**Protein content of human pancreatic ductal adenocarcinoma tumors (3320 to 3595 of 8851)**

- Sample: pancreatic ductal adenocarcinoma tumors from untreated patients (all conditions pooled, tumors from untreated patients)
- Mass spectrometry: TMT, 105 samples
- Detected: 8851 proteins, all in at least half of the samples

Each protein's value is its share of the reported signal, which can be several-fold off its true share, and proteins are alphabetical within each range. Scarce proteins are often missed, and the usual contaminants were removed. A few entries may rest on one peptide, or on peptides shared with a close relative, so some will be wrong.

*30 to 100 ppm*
gene name,accession,name
AAK1,Q2M2I8,AP2-associated protein kinase 1
AAMP,Q13685,Angio-associated migratory cell protein
ABCC1,P33527,Multidrug resistance-associated protein 1
ACAD8,Q9UKU7,"Isobutyryl-CoA dehydrogenase, mitochondrial"
ACADSB,P45954,"Short/branched chain specific acyl-CoA dehydrogenase, mitochondrial"
ACOT11,Q8WXI4,Acyl-coenzyme A thioesterase 11
ACYP1,P07311,Acylphosphatase-1
ADAM9,Q13443,Disintegrin and metalloproteinase domain-containing protein 9
ADNP,Q9H2P0,Activity-dependent neuroprotector homeobox protein
AKAP8,O43823,A-kinase anchor protein 8
ANKRD44,Q8N8A2,Serine/threonine-protein phosphatase 6 regulatory ankyrin repeat subunit B
APAF1,O14727,Apoptotic protease-activating factor 1
ARFIP2,P53365,Arfaptin-2
ARHGAP4,P98171,Rho GTPase-activating protein 4
ARHGAP5,Q13017,Rho GTPase-activating protein 5
ARHGAP9,Q9BRR9,Rho GTPase-activating protein 9
ARHGEF10L,Q9HCE6,Rho guanine nucleotide exchange factor 10-like protein
ARL1,P40616,ADP-ribosylation factor-like protein 1
ARPC1A,Q92747,Actin-related protein 2/3 complex subunit 1A
ASNS,P08243,Asparagine synthetase [glutamine-hydrolyzing]
ATM,Q13315,Serine-protein kinase ATM
ATP5MK,Q96IX5,"ATP synthase F(0) complex subunit k, mitochondrial"
ATP6V0A2,Q9Y487,V-type proton ATPase 116 kDa subunit a 2
ATXN10,Q9UBB4,Ataxin-10
ATXN2,Q99700,Ataxin-2
AVEN,Q9NQS1,Cell death regulator Aven
B4GALT1,P15291,"Beta-1,4-galactosyltransferase 1"
BCAM,P50895,Basal cell adhesion molecule
BCCIP,Q9P287,BRCA2 and CDKN1A-interacting protein
BIRC6,Q9NR09,Dual E2 ubiquitin-conjugating enzyme/E3 ubiquitin-protein ligase BIRC6
BRCC3,P46736,Lys-63-specific deubiquitinase BRCC36
BRD4,O60885,Bromodomain-containing protein 4
CAMSAP1,Q5T5Y3,Calmodulin-regulated spectrin-associated protein 1
CASP6,P55212,Caspase-6
CASP8,Q14790,Caspase-8
CCDC43,Q96MW1,Coiled-coil domain-containing protein 43
CD180,Q99467,CD180 antigen
CDK6,Q00534,Cyclin-dependent kinase 6
CFHR1,Q03591,Complement factor H-related protein 1
CGGBP1,Q9UFW8,CGG triplet repeat-binding protein 1
CIAO1,O76071,Probable cytosolic iron-sulfur protein assembly protein CIAO1
CLCC1,Q96S66,Chloride channel CLIC-like protein 1
CLPB,Q9H078,Mitochondrial disaggregase
CLPP,Q16740,"ATP-dependent Clp protease proteolytic subunit, mitochondrial"
COL16A1,Q07092,Collagen alpha-1(XVI) chain
COPS7A,Q9UBW8,COP9 signalosome complex subunit 7a
CORO2B,Q9UQ03,Coronin-2B
COX19,Q49B96,Cytochrome c oxidase assembly protein COX19
CTDP1,Q9Y5B0,RNA polymerase II subunit A C-terminal domain phosphatase
CTNNBL1,Q8WYA6,Beta-catenin-like protein 1
DAPK3,O43293,Death-associated protein kinase 3
DCAF7,P61962,DDB1- and CUL4-associated factor 7
DCLK1,O15075,Serine/threonine-protein kinase DCLK1
DDX20,Q9UHI6,Probable ATP-dependent RNA helicase DDX20
DECR2,Q9NUI1,"Peroxisomal 2,4-dienoyl-CoA reductase [(3E)-enoyl-CoA-producing]"
DEFA5,Q01523,Defensin alpha 5
DEPTOR,Q8TB45,DEP domain-containing mTOR-interacting protein
DHRS1,Q96LJ7,Dehydrogenase/reductase SDR family member 1
DIP2B,Q9P265,Disco-interacting protein 2 homolog B
DIS3L2,Q8IYB7,DIS3-like exonuclease 2
DMXL1,Q9Y485,DmX-like protein 1
DNTTIP2,Q5QJE6,Deoxynucleotidyltransferase terminal-interacting protein 2
DOCK10,Q96BY6,Dedicator of cytokinesis protein 10
DOCK5,Q9H7D0,Dedicator of cytokinesis protein 5
DRG2,P55039,Developmentally-regulated GTP-binding protein 2
DTNBP1,Q96EV8,Dysbindin
DUSP23,Q9BVJ7,Dual specificity protein phosphatase 23
ECE1,P42892,Endothelin-converting enzyme 1
EFL1,Q7Z2Z2,Elongation factor-like GTPase 1
EHBP1L1,Q8N3D4,EH domain-binding protein 1-like protein 1
EIF4EBP2,Q13542,Eukaryotic translation initiation factor 4E-binding protein 2
EIPR1,Q53HC9,EARP and GARP complex-interacting protein 1
ELP2,Q6IA86,Elongator complex protein 2
ENPEP,Q07075,Glutamyl aminopeptidase
ENSG00000169905,ENSG00000169905,
ENSG00000181222,ENSG00000181222,
ERBIN,Q96RT1,Erbin
ERCC3,P19447,General transcription and DNA repair factor IIH helicase/translocase subunit XPB
ESRP1,Q6NXG1,Epithelial splicing regulatory protein 1
ESRP2,Q9H6T0,Epithelial splicing regulatory protein 2
FABP2,P12104,"Fatty acid-binding protein, intestinal"
FAM83H,Q6ZRV2,Protein FAM83H
FDX1,P10109,"Adrenodoxin, mitochondrial"
FERRY3,Q9NQ89,Ferry endosomal RAB5 effector complex subunit 3
FHIT,P49789,Bis(5'-adenosyl)-triphosphatase
FHOD1,Q9Y613,FH1/FH2 domain-containing protein 1
FRG1,Q14331,Protein FRG1
FXR2,P51116,RNA-binding protein FXR2
GATD1,Q8NB37,Glutamine amidotransferase-like class 1 domain-containing protein 1
GIPC1,O14908,PDZ domain-containing protein GIPC1
GNA11,P29992,Guanine nucleotide-binding protein subunit alpha-11
GPC1,P35052,Glypican-1
GPHN,Q9NQX3,Gephyrin
GRSF1,Q12849,G-rich sequence factor 1
GTPBP1,O00178,GTP-binding protein 1
GYS1,P13807,"Glycogen [starch] synthase, muscle"
HEATR1,Q9H583,HEAT repeat-containing protein 1
HMGN5,P82970,High mobility group nucleosome-binding domain-containing protein 5
HNRNPUL2,Q1KMD3,Heterogeneous nuclear ribonucleoprotein U-like protein 2
HPCAL1,P37235,Hippocalcin-like protein 1
HSPB8,Q9UJY1,Heat shock protein beta-8
IFIT5,Q13325,Interferon-induced protein with tetratricopeptide repeats 5
IFT27,Q9BW83,Intraflagellar transport protein 27 homolog
IGHV3-49,A0A0A0MS15,Immunoglobulin heavy variable 3-49
INHBA,P08476,Inhibin beta A chain
IPO4,Q8TEX9,Importin-4
IRF6,O14896,Interferon regulatory factor 6
ISOC2,Q96AB3,Isochorismatase domain-containing protein 2
ITGA5,P08648,Integrin alpha-5
IWS1,Q96ST2,Protein IWS1 homolog
KCNAB2,Q13303,Voltage-gated potassium channel subunit beta-2
KIAA1143,Q96AT1,Uncharacterized protein KIAA1143
KIAA1191,Q96A73,Putative monooxygenase p33MONOX
KIF1B,O60333,Kinesin-like protein KIF1B
KIF2A,O00139,Kinesin-like protein KIF2A
KIF3A,Q9Y496,Kinesin-like protein KIF3A
KIF3B,O15066,Kinesin-like protein KIF3B
KPNA4,O00629,Importin subunit alpha-3
KSR1,Q8IVT5,Kinase suppressor of Ras 1
KYAT3,Q6YP21,Kynurenine--oxoglutarate transaminase 3
LIMD2,Q9BT23,LIM domain-containing protein 2
LIPA,P38571,Lysosomal acid lipase/cholesteryl ester hydrolase
LPA,P08519,Apolipoprotein(a)
LPXN,O60711,Leupaxin
LSAMP,Q13449,Limbic system-associated membrane protein
LSM3,P62310,U6 snRNA-associated Sm-like protein LSm3
LSS,P48449,Lanosterol synthase
LZTS1,Q9Y250,Leucine zipper putative tumor suppressor 1
MAD1L1,Q9Y6D9,Mitotic spindle assembly checkpoint protein MAD1
MAGT1,Q9H0U3,Dolichyl-diphosphooligosaccharide--protein glycosyltransferase subunit MAGT1
MAN1A1,P33908,"Mannosyl-oligosaccharide 1,2-alpha-mannosidase IA"
MAN1B1,Q9UKM7,"Endoplasmic reticulum mannosyl-oligosaccharide 1,2-alpha-mannosidase"
MAP2,P11137,Microtubule-associated protein 2
MAP2K2,P36507,Dual specificity mitogen-activated protein kinase kinase 2
MAP2K4,P45985,Dual specificity mitogen-activated protein kinase kinase 4
MAP4K5,Q9Y4K4,Mitogen-activated protein kinase kinase kinase kinase 5
MARK2,Q7KZI7,Serine/threonine-protein kinase MARK2
MCFD2,Q8NI22,Multiple coagulation factor deficiency protein 2
MCM2,P49736,DNA replication licensing factor MCM2
MCM6,Q14566,DNA replication licensing factor MCM6
MGLL,Q99685,Monoglyceride lipase
MGP,P08493,Matrix Gla protein
MIEN1,Q9BRT3,Migration and invasion enhancer 1
MMRN1,Q13201,Multimerin-1
MRPS22,P82650,Small ribosomal subunit protein mS22
MRPS26,Q9BYN8,Small ribosomal subunit protein mS26
MRPS31,Q92665,Small ribosomal subunit protein mS31
MRPS9,P82933,Small ribosomal subunit protein uS9m
MRRF,Q96E11,"Ribosome-recycling factor, mitochondrial"
MTCH1,Q9NZJ7,Mitochondrial carrier homolog 1
MUC6,Q6W4X9,Mucin-6
MYG1,Q9HB07,MYG1 exonuclease
MYO5A,Q9Y4I1,Unconventional myosin-Va
N4BP1,O75113,NEDD4-binding protein 1
NBAS,A2RRP1,NBAS subunit of NRZ tethering complex
NBN,O60934,Nibrin
NCBP3,Q53F19,Nuclear cap-binding protein subunit 3
NDUFAF4,Q9P032,NADH dehydrogenase [ubiquinone] 1 alpha subcomplex assembly factor 4
NDUFB11,Q9NX14,"NADH dehydrogenase [ubiquinone] 1 beta subcomplex subunit 11, mitochondrial"
NDUFB5,O43674,"NADH dehydrogenase [ubiquinone] 1 beta subcomplex subunit 5, mitochondrial"
NEB,P20929,Nebulin
NFS1,Q9Y697,Cysteine desulfurase
NMD3,Q96D46,60S ribosomal export protein NMD3
NOC3L,Q8WTT2,Nucleolar complex protein 3 homolog
NUMB,P49757,Protein numb homolog
NXF1,Q9UBU9,Nuclear RNA export factor 1
NXN,Q6DKJ4,Nucleoredoxin
ODR4,Q5SWX8,Protein odr-4 homolog
ORC3,Q9UBD5,Origin recognition complex subunit 3
OSBPL8,Q9BZF1,Oxysterol-binding protein-related protein 8
PACSIN3,Q9UKS6,Protein kinase C and casein kinase substrate in neurons protein 3
PAM,P19021,Peptidyl-glycine alpha-amidating monooxygenase
PARN,O95453,Poly(A)-specific ribonuclease PARN
PHKB,Q93100,Phosphorylase b kinase regulatory subunit beta
PIK3C3,Q8NEB9,Phosphatidylinositol 3-kinase catalytic subunit type 3
PIK3R1,P27986,Phosphatidylinositol 3-kinase regulatory subunit alpha
PIP4K2B,P78356,Phosphatidylinositol 5-phosphate 4-kinase type-2 beta
PKN2,Q16513,Serine/threonine-protein kinase N2
PLIN1,O60240,Perilipin-1
PNKP,Q96T60,Bifunctional polynucleotide phosphatase/kinase
POFUT2,Q9Y2G5,GDP-fucose protein O-fucosyltransferase 2
PPAT,Q06203,Amidophosphoribosyltransferase
PPFIA1,Q13136,Liprin-alpha-1
PPIC,P45877,Peptidyl-prolyl cis-trans isomerase C
PPIL4,Q8WUA2,Peptidyl-prolyl cis-trans isomerase-like 4
PPP1R12C,Q9BZL4,Protein phosphatase 1 regulatory subunit 12C
PPP4R1,Q8TF05,Serine/threonine-protein phosphatase 4 regulatory subunit 1
PPP6R2,O75170,Serine/threonine-protein phosphatase 6 regulatory subunit 2
PRG3,Q9Y2Y8,Proteoglycan 3
PRG4,Q92954,Proteoglycan 4
PRKCB,P05771,Protein kinase C beta type
PRKCI,P41743,Protein kinase C iota type
PRPSAP1,Q14558,Phosphoribosyl pyrophosphate synthase-associated protein 1
PTGR2,Q8N8N7,Prostaglandin reductase 2
PWP1,Q13610,Periodic tryptophan protein 1 homolog
RAB27B,O00194,Ras-related protein Rab-27B
RAB8B,Q92930,Ras-related protein Rab-8B
RBKS,Q9H477,Ribokinase
RDH13,Q8NBN7,Retinol dehydrogenase 13
RDH14,Q9HBH5,Retinol dehydrogenase 14
REEP3,Q6NUK4,Receptor expression-enhancing protein 3
RENBP,P51606,N-acylglucosamine 2-epimerase
RER1,O15258,Protein RER1
RGN,Q15493,Regucalcin
RHOB,P62745,Rho-related GTP-binding protein RhoB
RHOT2,Q8IXI1,Mitochondrial Rho GTPase 2
RIF1,Q5UIP0,Telomere-associated protein RIF1
RNF214,Q8ND24,RING finger protein 214
RNF40,O75150,E3 ubiquitin-protein ligase BRE1B
RPP30,P78346,Ribonuclease P protein subunit p30
RPP40,O75818,Ribonuclease P protein subunit p40
RTF2,Q9BY42,Replication termination factor 2
SCG3,Q8WXD2,Secretogranin-3
SCYL2,Q6P3W7,SCY1-like protein 2
SELENOH,Q8IZQ5,Selenoprotein H
SELP,P16109,P-selectin
SEPTIN4,O43236,Septin-4
SERF2,P84101,Small EDRK-rich factor 2
SERPINE2,P07093,Glia-derived nexin
SH3BP1,Q9Y3L3,SH3 domain-binding protein 1
SIN3A,Q96ST3,Paired amphipathic helix protein Sin3a
SKAP2,O75563,Src kinase-associated phosphoprotein 2
SLC25A22,Q9H936,Mitochondrial glutamate carrier 1
SLC34A3,Q8N130,Sodium-dependent phosphate transport protein 2C
SLC35F6,Q8N357,Solute carrier family 35 member F6
SLC44A1,Q8WWI5,Choline transporter-like protein 1
SLC44A2,Q8IWA5,Choline transporter-like protein 2
SLC4A4,Q9Y6R1,Electrogenic sodium bicarbonate cotransporter 1
SMARCA2,P51531,SWI/SNF-related matrix-associated actin-dependent regulator of chromatin subfamily A member 2
SMC4,Q9NTJ3,Structural maintenance of chromosomes protein 4
SNX4,O95219,Sorting nexin-4
SP110,Q9HB58,Sp110 nuclear body protein
SPINT1,O43278,Kunitz-type protease inhibitor 1
SQSTM1,Q13501,Sequestosome-1
SRBD1,Q8N5C6,S1 RNA-binding domain-containing protein 1
STAG1,Q8WVM7,Cohesin subunit SA-1
STK38L,Q9Y2H1,Serine/threonine-protein kinase 38-like
SULT1C2,O00338,Sulfotransferase 1C2
SYPL1,Q16563,Synaptophysin-like protein 1
SYTL1,Q8IYJ3,Synaptotagmin-like protein 1
SYTL4,Q96C24,Synaptotagmin-like protein 4
TBL3,Q12788,Transducin beta-like protein 3
TCIRG1,Q13488,V-type proton ATPase 116 kDa subunit a 3
TFF3,Q07654,Trefoil factor 3
TGFB3,P10600,Transforming growth factor beta-3 proprotein
THEM6,Q8WUY1,Protein THEM6
THOC3,Q96J01,THO complex subunit 3
THOC6,Q86W42,THO complex subunit 6
THOC7,Q6I9Y2,THO complex subunit 7
TJP3,O95049,Tight junction protein ZO-3
TMCO3,Q6UWJ1,Transmembrane and coiled-coil domain-containing protein 3
TMEM165,Q9HC07,Putative divalent cation/proton antiporter TMEM165
TMEM33,P57088,Transmembrane protein 33
TNPO2,O14787,Transportin-2
TPD52,P55327,Tumor protein D52
TRAFD1,O14545,TRAF-type zinc finger domain-containing protein 1
TRAPPC12,Q8WVT3,Trafficking protein particle complex subunit 12
TRAPPC13,A5PLN9,Trafficking protein particle complex subunit 13
UBFD1,O14562,Ubiquitin domain-containing protein UBFD1
UNC13B,O14795,Protein unc-13 homolog B
UPP1,Q16831,Uridine phosphorylase 1
VGF,O15240,Neurosecretory protein VGF
VIPAS39,Q9H9C1,Spermatogenesis-defective protein 39 homolog
VPS51,Q9UID3,Vacuolar protein sorting-associated protein 51 homolog
VTI1B,Q9UEU0,Vesicle transport through interaction with t-SNAREs homolog 1B
WASHC4,Q2M389,WASH complex subunit 4
WBP2,Q969T9,WW domain-binding protein 2
WDR3,Q9UNX4,WD repeat-containing protein 3
WFS1,O76024,Wolframin
XAB2,Q9HCS7,Pre-mRNA-splicing factor SYF1
XPOT,O43592,Exportin-T
XRN1,Q8IZH2,5'-3' exoribonuclease 1
YIPF5,Q969M3,Protein YIPF5
ZC3HC1,Q86WB0,Zinc finger C3HC-type protein 1
ZMAT2,Q96NC0,Zinc finger matrin-type protein 2
ZZEF1,O43149,Zinc finger ZZ-type and EF-hand domain-containing protein 1